Title: Os03g0858100 – Os03g0858100 protein, Oryza sativa

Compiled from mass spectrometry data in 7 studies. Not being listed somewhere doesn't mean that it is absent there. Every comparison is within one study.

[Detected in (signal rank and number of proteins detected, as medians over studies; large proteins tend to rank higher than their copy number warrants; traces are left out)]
- seed | #550 of 6000 (1 study)
- seedling | #660 of 4200 (1 study)
- leaf | #1500 of 7700 (4 studies, 960 to 2100)
- shoot (Oryza sativa with Rhizoctonia solani) | #1200 of 4300 (1 study)
- shoot | #1300 of 4300 (1 study)
- cultured cells | #900 of 1900 (1 study)

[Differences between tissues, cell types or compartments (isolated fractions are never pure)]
- seed vs leaf — Oryza sativa — 3× higher (n=3)